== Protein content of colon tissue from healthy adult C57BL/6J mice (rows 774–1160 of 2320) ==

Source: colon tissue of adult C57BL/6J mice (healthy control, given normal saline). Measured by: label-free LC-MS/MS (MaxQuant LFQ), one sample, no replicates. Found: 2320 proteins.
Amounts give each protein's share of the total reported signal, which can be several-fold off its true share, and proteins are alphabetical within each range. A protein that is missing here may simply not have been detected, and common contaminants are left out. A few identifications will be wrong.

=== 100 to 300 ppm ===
Abcb1a/Abcb1b [P21447]; Acaa1a/Acaa1b [Q921H8]; Akr1c12 [Q9JLI0]; Akr1c14 [Q91WT7]; Ap2b1 [Q9DBG3]; Ap2m1 [P84091]; Apeh [Q8R146]; Arfgap3 [Q9D8S3]; Arfip1 [G5E8V9]; Atp6v1e1 [P50518]; C3 [P01027]; Camk2d [Q6PHZ2]; Casp1 [P29452]; Cbx3 [P23198]; Ces2e [Q8BK48]; Cisd1 [Q91WS0]; Clic4 [Q9QYB1]; Cndp2 [Q9D1A2]; Col1a1 [P11087]; Cope [O89079]; Cox6a1 [P43024].
Cstb [Q62426]; Cyb5a [P56395]; Cyfip1 [Q7TMB8]; Dad1 [P61804]; Ddb1 [Q3U1J4]; Dynll2 [Q9D0M5]; Ech1 [O35459]; Eif2s1 [Q6ZWX6]; Eif2s2 [Q99L45]; Elavl1 [P70372]; Elob [P62869]; Eml2 [Q7TNG5]; Ergic1 [Q9DC16]; Erlin2 [Q8BFZ9]; Etf1 [Q8BWY3]; FAM120A [Q6A0A9]; Fau [P62862]; Fbl [P35550]; Fkbp2 [P45878]; G6pdx [Q00612]; Gatd3 [Q9D172].
Gcg [P55095]; Glul [P15105]; Gmppb [Q8BTZ7]; Gna11 [P21278]; Gnb1 [P62874]; Grn [Q544Y8]; Gss [P51855]; Gstt3 [Q99L20]; Hnrnpul2 [Q00PI9]; Hprt1 [P00493]; Hsd17b11 [Q9EQ06]; Hsd17b4 [P51660]; Itga5 [P11688]; Itgb4 [A2A863]; Kank2 [Q8BX02]; Lad1 [P57016]; Lamb1 [P02469]; Lamb2 [Q61292]; Lman2 [Q9DBH5]; Lypla1 [P97823]; Maob [Q8BW75].
Map2k1 [P31938]; Mcu [Q3UMR5]; Me2 [Q99KE1]; Mlec [Q6ZQI3]; Mtco1 [P00397]; Mtpn [P62774]; Mydgf [Q9CPT4]; Nap1l1 [P28656]; Ndrg1 [Q62433]; Ndufa13 [Q9ERS2]; Ndufa2 [Q9CQ75]; Ndufa6 [Q9CQZ5]; Ndufb10 [Q9DCS9]; Ndufs4 [Q9CXZ1]; Ndufs6 [P52503]; Nedd4 [P46935]; Npepps [Q11011]; Nptn [P97300]; Nsf [P46460]; Numa1 [E9Q7G0]; Otub1 [Q7TQI3].
Pccb [Q99MN9]; Pck2 [Q8BH04]; Pdxk [Q8K183]; Pgls [Q9CQ60]; Pgm3 [Q9CYR6]; Por [P37040]; Ppa2 [Q91VM9]; Ppp1r12c [Q3UMT1]; Prep [Q9QUR6]; Prkg1 [P0C605]; Prpf19 [Q99KP6]; Psma2 [P49722]; Psmb2 [Q9R1P3]; Psmb4 [P99026]; Psmc4 [P54775]; Psmc6 [P62334]; Psmd13 [Q9WVJ2]; Pura [P42669]; Rab8a [P55258]; Ranbp1 [P34022]; Rbbp7 [Q60973].
Rbmxl1 [Q91VM5]; Rps15 [P62843]; Rps29 [P62274]; Rtn1 [Q8K0T0]; Sacm1l [Q9EP69]; Sars1 [P26638]; Sec13 [Q9D1M0]; Serpina1e [Q00898]; Sh3bgrl [Q9JJU8]; Shmt1 [P50431]; Slc25a10 [Q9QZD8]; Slc25a12 [Q8BH59]; Snrpb/Snrpn [P27048]; Snrpd3 [P62320]; Sord [Q64442]; Ssr1 [Q9CY50]; St13 [Q99L47]; Stard10 [Q9JMD3]; Stmn2 [P55821]; Sult1b1 [Q9QWG7]; Surf4 [Q64310].
Sypl1 [O09117]; Tes [P47226]; Timm13 [P62075]; Tln2 [Q71LX4]; Tm9sf4 [Q8BH24]; Tmt1a [Q5K4Q9]; Ube2v1/Ube2v2 [Q9CZY3]; Uso1 [Q9Z1Z0]; Usp5 [P56399]; Vapa [Q9WV55]; Xpo1 [Q6P5F9].

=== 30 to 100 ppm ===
1810065E05Rik [Q9D8K1]; Aars1 [Q8BGQ7]; Abracl [Q4KML4]; Acat2 [Q8CAY6]; Acss1 [Q99NB1]; Add1 [Q9QYC0]; Adsl [P54822]; Ahsa1 [Q8BK64]; Ahsg [P29699]; Ak1 [Q9R0Y5]; Aldh18a1 [Q9Z110]; Aldh3a2 [P47740]; Anp32b [Q9EST5]; Anp32e [P97822]; Ap1g1 [P22892]; Aprt [P08030]; Aqp4 [P55088]; Arl1 [P61211].
As3mt [Q91WU5]; Atox1 [O08997]; Atp5f1e [P56382]; Atp5mf [P56135]; Atp5mk [Q78IK2]; Atp6v1a [P50516]; Atp6v1b2 [P62814]; Bcat2 [O35855]; Blvrb [Q923D2]; Bzw1 [Q9CQC6]; C1galt1 [Q9JJ06]; C1galt1c1 [Q9JMG2]; Cab39 [Q06138]; Calb2 [Q08331]; Capns1 [O88456]; Carhsp1 [Q9CR86]; Casp3 [P70677]; Cast [P51125].
Cat [P24270]; Cbr3 [Q8K354]; Cd151 [O35566]; Cd81 [P35762]; Cd9 [P40240]; Cdc37 [Q61081]; Cdipt [Q8VDP6]; Cenpv [Q9CXS4]; Ces2c [Q91WG0]; Cisd3 [B1AR13]; Cldn3 [Q9Z0G9]; Clint1 [Q99KN9]; Clptm1 [Q8VBZ3]; Cnnm4 [Q69ZF7]; Col1a2 [Q01149]; Col4a2 [P08122]; Crip2 [Q9DCT8]; Ctbp1 [O88712].
Dazap1 [Q9JII5]; Dbnl [Q62418]; Dbt [P53395]; Dctn1 [O08788]; Dhx15 [O35286]; Dmd [P11531]; Dnaja2 [Q9QYJ0]; Dnajb11 [Q99KV1]; Dnajc3 [Q91YW3]; Dnm1l [Q8K1M6]; Dusp3 [Q9D7X3]; Efhd2 [Q9D8Y0]; Ehd1 [Q9WVK4]; Eif3c [Q8R1B4]; Eif3e [P60229]; Eif3f [Q9DCH4]; Eif3h [Q91WK2]; Eif3i [Q9QZD9].
Eif4a2 [P10630]; Eif4a3 [Q91VC3]; Eif4b [Q8BGD9]; Eif4g1 [Q6NZJ6]; Eif4h [Q9WUK2]; Eif5 [P59325]; Eif6 [O55135]; Entpd5 [Q9WUZ9]; Epb41l2 [O70318]; Ephx1 [Q9D379]; Erh [P84089]; Erp29 [P57759]; Fbln1 [Q08879]; Fis1 [Q9CQ92]; Fus [P56959]; Galk2 [Q68FH4]; Gdi1 [P50396]; Glrx [Q9QUH0].
Glrx3 [Q9CQM9]; Gng12 [Q9DAS9]; Golph3l [Q8R088]; Gpd2 [Q64521]; Gpx1 [P11352]; Grhpr [Q91Z53]; Grpel1 [Q99LP6]; Gsr [P47791]; Gsta4 [P24472]; Gstt1 [Q64471]; Hao2 [Q9NYQ2]; Hars1 [Q61035]; Hk2 [O08528]; Hnrnpr [Q8VHM5]; Hp1bp3 [Q3TEA8]; Hpcal1 [P62748]; Hsd3b3/Hsd3b6/Hsd3b2 [P26150]; Hsph1 [Q61699].
Huwe1 [Q7TMY8]; Iars1 [Q8BU30]; Ighg2b [P01867]; Isoc1 [Q91V64]; Itpa [Q9D892]; Ivd [Q9JHI5]; Kng1 [O08677]; Ktn1 [A0A087WQF8]; Lama4 [P97927]; Lbr [Q3U9G9]; Lmo7 [B7ZN52]; Lonp1 [Q8CGK3]; Mapk1 [P63085]; Mapre1 [Q61166]; Marcks [P26645]; Mat2a [Q3THS6]; Matr3 [Q8K310]; Mcam [Q8R2Y2].
Metap2 [O08663]; Misp [Q9D279]; Mrpl12 [Q9DB15]; Mt1 [P02802]; Mtatp8 [P03930]; Muc13 [P19467]; Mustn1 [Q99JI1]; Mybbp1a [Q7TPV4]; Myo18a [Q9JMH9]; Myof [Q69ZN7]; Naca [Q60817]; Nampt [Q99KQ4]; Napa [Q9DB05]; Naxe [Q8K4Z3]; Nckap1 [P28660]; Ndufa12 [Q7TMF3]; Ndufa5 [Q9CPP6]; Ndufa7 [Q9Z1P6].
Ndufab1 [Q9CR21]; Ndufb1 [P0DN34]; Ndufb9 [Q9CQJ8]; Ndufc2 [Q9CQ54]; Ndufs5 [Q99LY9]; Ndufs8 [Q8K3J1]; Ndufv2 [Q9D6J6]; Nherf1 [P70441]; Nipsnap2 [O55126]; Nqo1 [Q64669]; Nsfl1c [Q9CZ44]; Nt5c [Q9JM14]; Nutf2 [P61971]; Ola1 [Q9CZ30]; Pacsin2 [Q9WVE8]; Pafah1b1 [P63005]; Pafah1b3 [Q61205]; Pak2 [Q8CIN4].
Pcca [Q91ZA3]; Pck1 [Q9Z2V4]; Pcna [P17918]; Pdlim4 [P70271]; Pdlim5 [Q8CI51]; Pgp [Q8CHP8]; Phpt1 [Q9DAK9]; Plin3 [Q9DBG5]; Pof1b [Q8K4L4]; Ppif [Q99KR7]; Prkacb [P68181]; Prkar2a [P12367]; Prorsd1 [Q9D820]; Prpf8 [Q99PV0]; Psmb5 [O55234]; Psmb6 [Q60692]; Psmb7 [P70195]; Psmb8 [P28063].
Psmc2 [P46471]; Psmc3 [O88685]; Psmd12 [Q9D8W5]; Psmd3 [P14685]; Psmd4 [O35226]; Psmd6 [Q99JI4]; Ptgr1 [Q91YR9]; Qdpr [Q8BVI4]; Rab18 [P35293]; Rab1b [Q9D1G1]; Rab3d [P35276]; Rad23b [P54728]; Ranbp2 [Q9ERU9]; Rbm14 [Q8C2Q3]; Rp1 [P56716]; Rpl36 [P47964]; Rps15a [P62245]; RTRAF [Q9CQE8].
Ruvbl1 [P60122]; S100a13 [P97352]; S100a4 [P07091]; Sar1a [P36536]; Scfd1 [Q8BRF7]; Scp2 [P32020]; Sdf2l1 [Q9ESP1]; Sec22b [O08547]; Sec23a [Q01405]; Sec24c [G3X972]; Sec24d [Q6NXL1]; Septin9 [Q80UG5]; Sf3b1 [Q99NB9]; Sf3b3 [Q921M3]; Skp1 [Q9WTX5]; Slc16a1 [P53986]; Slc25a20 [Q9Z2Z6]; Slc37a1/Slc37a2 [Q8R070].
Snrnp200 [Q6P4T2]; Snrpd1 [P62315]; Snrpd2 [P62317]; Snrpg [P62309]; Snx3 [O70492]; Srsf2 [Q62093]; Srsf7 [Q8BL97]; St6galnac6 [Q9JM95]; Stt3b [Q3TDQ1]; Svil [Q8K4L3]; Tapbp [Q9R233]; Tfg [Q9D828]; Tfrc [Q62351]; Thrap3 [Q569Z6]; Tmed3 [Q78IS1]; Tmed9 [Q99KF1]; Tmem43 [Q9DBS1]; Tnxb [O35452].
Tomm40 [Q9QYA2]; Tomm70 [Q9CZW5]; Tra2b [P62996]; Trap1 [Q9CQN1]; Tsn [Q62348]; Ttn [A2ASS6]; Tubb3 [Q9ERD7]; Txndc12 [Q9CQU0]; Txndc17 [Q9CQM5]; Txnl1 [Q8CDN6]; Ube2d3 [P61079]; Uchl1 [Q9R0P9]; Vps4b [P46467]; Xdh [Q00519]; Yars1 [Q91WQ3]; Zyx [Q62523].